Mus musculus Stip1 (Stress-induced-phosphoprotein 1) (entries 1 to 299 of 599)

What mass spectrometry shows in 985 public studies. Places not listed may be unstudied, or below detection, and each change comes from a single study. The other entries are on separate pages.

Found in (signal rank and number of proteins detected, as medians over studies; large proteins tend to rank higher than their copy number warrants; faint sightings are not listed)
NSC-34 cells — #16 of 6300 (1 study)
E0771 cells — #20 of 6000 (1 study)
ML-1 cells — #32 of 7000 (1 study)
embryo head — #45 of 7400 (1 study)
lymph node T cells — #44 of 7000 (1 study)
spermatogonia — #44 of 5900 (2 studies, 41 to 48)
LLC cells — #43 of 5500 (1 study)
lung adenocarcinoma cells — #44 of 5500 (1 study)
B16-F10 cells — #52 of 7400 (1 study)
skin fibroblasts — #47 of 5400 (1 study)
B16 cells — #48 of 5600 (1 study)
spermatocytes — #56 of 7000 (1 study)
neocortex — #49 of 5100 (1 study)
spinal cord neural stem cells — #51 of 5400 (1 study)
MutuDC cells — #57 of 6400 (1 study)
Neuro-2a cells — #54 of 5200 (4 studies, 41 to 150)
gastruloids — #54 of 5000 (1 study)
Hoxb8-FL cells — #41 of 2600 (1 study)
MPC3 cells — #41 of 2500 (1 study)
Ba/F3 cells — #59 of 4900 (3 studies, 35 to 110)
CLU177 cells — #54 of 4100 (1 study)
kidney medullary cells — #55 of 4200 (1 study)
MH22a cells — #68 of 6300 (1 study)
reticulocytes — #39 of 2000 (1 study)
Th2 cells — #76 of 7200 (2 studies, 62 to 89)
round spermatids — #74 of 6100 (2 studies, 38 to 110)
spinal cord stem cell cultures — #66 of 4900 (1 study)
KPK cells — #59 of 3700 (1 study)
blood progenitor cells — #89 of 8300 (1 study)
activated splenocytes — #70 of 5000 (1 study)
midbrain — #72 of 5100 (1 study)
posterior presomitic mesoderm — #87 of 7400 (1 study)
LM3 cells — #79 of 5800 (1 study)
CGR8 cells — #81 of 6000 (1 study)
hepatoma cells — #98 of 8600 (1 study)
anterior presomitic mesoderm — #93 of 7500 (1 study)
somites — #96 of 7500 (1 study)
blastocyst — #77 of 4200 (5 studies, 59 to 380)
AML12 cells — #77 of 4100 (3 studies, 55 to 110)
N9 microglia — #97 of 6300 (1 study)
retinal progenitor cells — #88 of 4700 (1 study)
prefrontal cortex — #96 of 5600 (4 studies, 73 to 130)
embryonic cerebral cortex — #100 of 6200 (2 studies, 73 to 130)
fibroblasts — #100 of 6400 (2 studies, 60 to 150)
pluripotent stem cells — #110 of 7000 (1 study)
head — #100 of 5800 (1 study)
ventral tegmental area — #82 of 3200 (1 study)
embryonic stem cells — #100 of 4900 (26 studies, middle half 56 to 170)
preMegE bone marrow progenitors — #95 of 4200 (1 study)
pancreatic cancer organoids — #100 of 5100 (1 study)
pancreatic epithelial cells — #110 of 5400 (1 study)
embryo — #110 of 5400 (2 studies, 62 to 160)
activated B cells — #130 of 7800 (2 studies, 90 to 180)
NIH-3T3 cells — #98 of 4100 (10 studies, middle half 64 to 130)
neural progenitor cells — #74 of 2400 (3 studies, 72 to 240)
bone marrow inflammatory monocytes — #130 of 6700 (1 study)
liver sinusoidal endothelial cells — #120 of 6500 (1 study)
morula — #77 of 2400 (4 studies, 47 to 140)
testis — #110 of 4800 (10 studies, middle half 91 to 160)
lung tumor — #110 of 5000 (2 studies, 73 to 150)
lung fibroblasts — #130 of 7100 (1 study)
preCFU-E bone marrow progenitors — #110 of 4400 (1 study)
cultured hippocampal neurons — #110 of 4400 (1 study)
bone marrow pro/pre-B cells — #110 of 4200 (1 study)
small cell lung cancer cells — #130 of 5700 (1 study)
oocytes — #75 of 2000 (9 studies, middle half 52 to 120)
NCU10K cells — #100 of 3600 (1 study)
spleen T cells — #98 of 3300 (1 study)
neuroblastoma tumor — #160 of 8200 (2 studies, 140 to 170)
oocytes and preimplantation embryos — #88 of 2600 (1 study)
germinal vesicle oocytes — #110 of 3800 (2 studies, 91 to 120)
CD4+ T cells — #140 of 6100 (9 studies, middle half 110 to 280)
8-cell embryo — #77 of 1900 (4 studies, 55 to 150)
1-cell embryo — #80 of 2000 (2 studies, 63 to 96)
lens — #100 of 3100 (2 studies, 79 to 120)
lens fiber cells — #87 of 2300 (1 study)
Th17 cells — #120 of 4600 (2 studies, 98 to 150)
induced regulatory T cells — #110 of 3800 (1 study)
bEnd.3 cells — #140 of 5300 (2 studies, 97 to 180)
muscle satellite cells — #97 of 2700 (1 study)
renal proximal tubule cells — #85 of 2000 (1 study)
pancreatic cancer cells — #160 of 7100 (1 study)
4-cell embryo — #82 of 1700 (4 studies, 56 to 160)
AML cells — #150 of 5600 (1 study)
thymus — #180 of 7800 (3 studies, 43 to 260)
dorsal root ganglion macrophages — #86 of 1900 (1 study)
spleen B cells — #150 of 5900 (2 studies, 140 to 160)
thalamus — #140 of 5200 (2 studies, 71 to 220)
cortical astrocytes — #130 of 3900 (2 studies, 82 to 170)
cortical projection neurons — #78 of 1400 (1 study)
cytotoxic T cells — #170 of 6600 (5 studies, 120 to 190)
2-cell embryo — #90 of 1800 (2 studies, 75 to 100)
MIN6 cells — #160 of 5600 (2 studies, 130 to 190)
mIMCD-3 cells — #150 of 5100 (2 studies, 59 to 240)
late 2-cell embryo — #150 of 5200 (2 studies, 150 to 160)
MEF cells — #150 of 5100 (1 study)
peritoneal exudate cells — #150 of 4700 (1 study)
preosteoclasts — #160 of 5600 (1 study)
cortical neurons (Mus musculus with West Nile virus) — #150 of 4800 (1 study)
blood basophils — #130 of 3700 (1 study)
B cells — #170 of 6000 (3 studies, 140 to 170)
forebrain — #150 of 4700 (2 studies, 150 to 160)
late 1-cell embryo — #160 of 5200 (2 studies, 160 to 170)
metaphase II oocytes — #92 of 1600 (1 study)
diaphragm — #180 of 6100 (1 study)
lineage-negative bone marrow cells — #150 of 4000 (1 study)
olfactory bulb — #140 of 3600 (3 studies, 99 to 230)
T cells — #170 of 5100 (4 studies, 82 to 200)
cortico-hippocampal neurons — #140 of 3800 (1 study)
C2C12 cells — #180 of 6100 (2 studies, 160 to 210)
pre-B cells — #130 of 3000 (2 studies, 100 to 160)
tail tendon — #120 of 2300 (1 study)
Hoxb8 progenitor cells — #170 of 4800 (1 study)
peripheral nerve — #130 of 2900 (1 study)
mast cells — #200 of 6600 (1 study)
CD8+ T cells — #200 of 6500 (15 studies, middle half 120 to 240)
cortical cultures (Mus musculus with Human alphaherpesvirus 1) — #160 of 4100 (1 study)
MII oocytes — #150 of 3800 (4 studies, 80 to 190)
forearm bone — #200 of 6400 (1 study)
embryonic fibroblasts — #180 of 4800 (26 studies, middle half 120 to 290)
activated T cells — #120 of 2300 (1 study)
pericytes — #180 of 5000 (1 study)
tenocytes — #210 of 6200 (1 study)
BMA3.1A7 cells — #200 of 5500 (1 study)
pelvis — #210 of 6100 (1 study)
CT26 cells — #120 of 2100 (1 study)
BV-2 cells — #210 of 6000 (5 studies, 91 to 300)
primary myoblasts — #200 of 5000 (2 studies, 120 to 280)
ovary — #230 of 6900 (2 studies, 190 to 280)
fetal liver HSPCs — #180 of 3800 (1 study)
T-cell blasts — #190 of 4100 (1 study)
spleen — #230 of 6100 (13 studies, middle half 120 to 330)
neural retina — #230 of 6200 (2 studies, 91 to 370)
reprogrammed hepatocytes — #180 of 3800 (1 study)
TtT/GF cells — #130 of 2000 (1 study)
hypothalamus — #190 of 3900 (9 studies, middle half 140 to 220)
RAW264.7 cells (Mus musculus with Streptococcus suis) — #160 of 2800 (1 study)
iKras PDAC cells — #220 of 5100 (1 study)
muscle — #180 of 3500 (3 studies, 170 to 250)
sublingual gland — #190 of 3900 (1 study)
Renca cells — #94 of 920 (1 study)
brain — #210 of 4400 (47 studies, middle half 140 to 310)
dorsal root ganglion — #280 of 7900 (3 studies, 140 to 350)
rectus femoris muscle — #160 of 2700 (1 study)
large intestine — #270 of 7300 (1 study)
neural stem cells — #190 of 3600 (4 studies, 95 to 330)
intestinal organoids — #220 of 4600 (3 studies, 110 to 260)
Y1 cells — #190 of 3400 (1 study)
cardiac outflow tract — #250 of 6200 (1 study)
natural killer cells — #220 of 4600 (2 studies, 140 to 300)
naive CD8+ T cells — #220 of 4700 (2 studies, 190 to 260)
cortical neurons — #230 of 4900 (9 studies, middle half 210 to 260)
cerebral cortex — #220 of 4400 (16 studies, middle half 160 to 320)
splenic CD4+ T cells — #140 of 1700 (1 study)
LSK hematopoietic stem and progenitor cells — #130 of 1500 (1 study)
Pfa1 cells — #220 of 4100 (1 study)
frontal cortex — #220 of 4200 (3 studies, 120 to 240)
naive CD4+ T cells — #200 of 3500 (4 studies, 130 to 330)
Hepa 1-6 cells — #270 of 6100 (2 studies, 180 to 360)
hippocampus — #220 of 4100 (48 studies, middle half 180 to 350)
PMJ2-R cells — #67 of 370 (1 study)
cortex — #180 of 2500 (5 studies, 170 to 280)
γδT17 cells — #280 of 6100 (1 study)
spinal cord — #200 of 3300 (6 studies, 160 to 350)
striatum — #250 of 4700 (11 studies, middle half 140 to 280)
GT1-7 cells — #220 of 3700 (1 study)
hippocampal neurons — #310 of 7300 (2 studies, 240 to 380)
liver endothelial cells — #230 of 4100 (1 study)
lung neutrophils — #230 of 4000 (2 studies, 180 to 280)
cortical cultures — #190 of 2700 (2 studies, 160 to 220)
bone marrow neutrophils — #230 of 3700 (4 studies, 190 to 260)
primary neurons — #270 of 5000 (2 studies, 240 to 290)
cardiac endothelial cells — #170 of 2100 (1 study)
lung tumor-derived cells — #160 of 1800 (1 study)
alveolar type 2 cells — #230 of 3700 (1 study)
immortalized macrophages — #220 of 3400 (2 studies, 120 to 320)
immortalized bone marrow-derived macrophages — #250 of 4400 (5 studies, 150 to 290)
astrocytes — #320 of 6800 (2 studies, 180 to 460)
kidney abscess (Mus musculus with Staphylococcus aureus) — #180 of 2100 (1 study)
glomeruli — #380 of 9700 (1 study)
brainstem — #270 of 5000 (2 studies, 240 to 300)
podocytes — #290 of 5500 (2 studies, 160 to 420)
colonic mucus — #150 of 1500 (1 study)
osteoclasts — #230 of 3400 (1 study)
Pfa1 embryonic fibroblasts — #180 of 1900 (1 study)
MC3T3 cells — #88 of 480 (1 study)
muscle stem cells — #310 of 5900 (2 studies, 200 to 420)
leukemia stem cells — #310 of 6100 (2 studies, 310 to 320)
bone marrow monocytes — #260 of 4100 (1 study)
RAW264.7 cells — #250 of 3800 (6 studies, 92 to 500)
hematopoietic stem cells — #160 of 1500 (3 studies, 71 to 290)
visceral adipose tissue — #330 of 6300 (2 studies, 190 to 460)
C2C12 myoblasts — #170 of 1700 (1 study)
pancreatic islets — #310 of 5500 (7 studies, 48 to 350)
intestine — #330 of 6000 (4 studies, 180 to 1600)
retina — #240 of 3000 (16 studies, middle half 140 to 350)
ventral mesencephalon — #170 of 1500 (1 study)
activated CD4+ T cells — #300 of 4600 (2 studies, 260 to 330)
sciatic nerve — #320 of 5500 (6 studies, 96 to 640)
cerebellum — #260 of 3500 (12 studies, middle half 170 to 320)
IMG microglial cells — #390 of 7700 (2 studies, 270 to 510)
hematopoietic progenitor cells — #360 of 6600 (1 study)
motor cortex — #200 of 2100 (1 study)
mammary tumor cells — #230 of 2800 (2 studies, 51 to 420)
inhibitory forebrain neurons — #280 of 3800 (1 study)
jejunum — #310 of 4500 (4 studies, 230 to 3400)
corpus callosum — #330 of 5100 (2 studies, 280 to 370)
nucleus accumbens — #190 of 1700 (4 studies, 150 to 350)
right atrium — #340 of 5500 (2 studies, 250 to 430)
gonadal adipose tissue — #370 of 6400 (1 study)
left atrium — #340 of 5300 (2 studies, 260 to 420)
synovial fluid — #210 of 2000 (1 study)
J774A.1 cells — #360 of 5900 (1 study)
cochlea — #170 of 1300 (1 study)
medial forebrain bundle — #190 of 1500 (1 study)
abscess interface (Mus musculus with Staphylococcus aureus) — #230 of 2200 (1 study)
epididymal white adipose tissue — #340 of 4800 (5 studies, 140 to 820)
calvaria — #340 of 4600 (1 study)
pancreatic beta cells — #260 of 2700 (2 studies, 120 to 400)
distal colon — #390 of 6000 (1 study)
suprachiasmatic nucleus — #200 of 1500 (1 study)
flexor digitorum brevis muscle — #210 of 1700 (1 study)
hepatocytes — #370 of 5300 (4 studies, 140 to 1100)
colon epithelial cells — #360 of 4700 (5 studies, 60 to 1000)
subcutaneous adipose tissue — #410 of 6200 (2 studies, 300 to 520)
small intestine — #400 of 6000 (2 studies, 140 to 660)
cortical GFP-negative cells — #330 of 3900 (2 studies, 240 to 420)
paw skin — #440 of 6900 (2 studies, 430 to 450)
peritoneal mast cells — #360 of 4700 (1 study)
EpH4 cells — #230 of 1800 (1 study)
thoracic aorta — #480 of 7900 (1 study)
3T3-L1 adipocytes — #290 of 3000 (1 study)
proximal colon — #420 of 5900 (1 study)
cecum — #350 of 4200 (1 study)
rod photoreceptors — #180 of 1100 (1 study)
brain endothelial cells — #330 of 3700 (6 studies, 200 to 740)
cultured microglia — #460 of 7000 (1 study)
full-grown oocytes — #310 of 3200 (2 studies, 48 to 580)
primary hepatocytes — #390 of 4900 (2 studies, 240 to 540)
Hoxb8-derived macrophages — #400 of 5100 (2 studies, 360 to 440)
lung — #400 of 5000 (22 studies, middle half 260 to 550)
marginal zone B cells — #400 of 4900 (1 study)
splenic marginal zone B cells — #400 of 4900 (1 study)
skeletal muscle — #310 of 3000 (18 studies, middle half 240 to 440)
microglia — #430 of 5600 (10 studies, middle half 370 to 690)
submandibular gland — #370 of 3900 (1 study)
extensor digitorum longus muscle — #350 of 3400 (2 studies, 180 to 510)
calvarial osteoblasts — #420 of 4800 (1 study)
glomerular endothelial cells — #380 of 4000 (1 study)
forebrain excitatory neurons — #420 of 4700 (1 study)
colon (Mus musculus with Citrobacter rodentium) — #420 of 4700 (1 study)
cone photoreceptors — #200 of 1100 (1 study)
colon — #350 of 3300 (12 studies, middle half 290 to 490)
KP-1 cells — #380 of 3600 (1 study)
hippocampal CA pyramidal cell layer — #380 of 3800 (1 study)
dentate gyrus granule cell layer — #380 of 3700 (1 study)
mesangial cells — #370 of 3500 (1 study)
Hoxb8-derived neutrophils — #400 of 3900 (1 study)
caudate putamen — #240 of 1500 (1 study)
alveolar macrophages — #400 of 4000 (1 study)
soleus muscle — #380 of 3500 (8 studies, middle half 300 to 430)
bone marrow — #330 of 2600 (5 studies, 170 to 480)
Purkinje cells — #330 of 2600 (1 study)
mixed forebrain culture — #380 of 3300 (1 study)
RIL-175 cells — #280 of 1900 (1 study)
pancreas — #550 of 7000 (3 studies, 520 to 720)
back skin — #400 of 3600 (1 study)
left ventricle — #450 of 4700 (6 studies, 280 to 1200)
macrophages — #490 of 5500 (2 studies, 460 to 530)
hepatocellular carcinoma tumor — #220 of 1100 (1 study)
stomach — #600 of 7700 (3 studies, 360 to 910)
kidney glomerulus — #640 of 8800 (1 study)
right ventricle — #480 of 4800 (4 studies, 310 to 1200)
dendritic cells — #160 of 560 (1 study)
medial prefrontal cortex — #340 of 2400 (1 study)
liver — #470 of 4400 (98 studies, middle half 270 to 650)
heart — #420 of 3400 (37 studies, middle half 320 to 520)
aortic root — #350 of 2400 (1 study)
blood myeloid cells — #560 of 6000 (1 study)
peritoneal macrophages — #600 of 6800 (1 study)
aorta — #380 of 2800 (6 studies, 280 to 470)
embryonic heart ventricle — #160 of 500 (1 study)
kidney — #510 of 4800 (28 studies, middle half 380 to 720)
heart left ventricle — #370 of 2500 (8 studies, middle half 280 to 430)
forepaw — #440 of 3500 (1 study)
aortic arch — #330 of 1900 (2 studies, 240 to 410)
colon crypt stem cells — #300 of 1600 (1 study)
bone marrow-derived macrophages — #450 of 3600 (13 studies, middle half 320 to 540)
muscle-tendon junction — #440 of 3400 (1 study)
adipose tissue — #610 of 6500 (1 study)
kidney (Mus musculus with Mouse kidney parvovirus) — #350 of 2100 (1 study)
lymph node fibroblastic reticular cells — #400 of 2800 (1 study)
subcutaneous white adipose tissue — #600 of 6100 (3 studies, 350 to 780)
C2C12 myotubes — #470 of 3700 (4 studies, 200 to 860)
Paneth cells — #520 of 4600 (1 study)
femur — #480 of 3700 (2 studies, 150 to 800)
heart infarct border zone — #420 of 2900 (1 study)
brown adipose tissue — #490 of 3800 (12 studies, middle half 450 to 560)
granulosa cells — #450 of 3200 (1 study)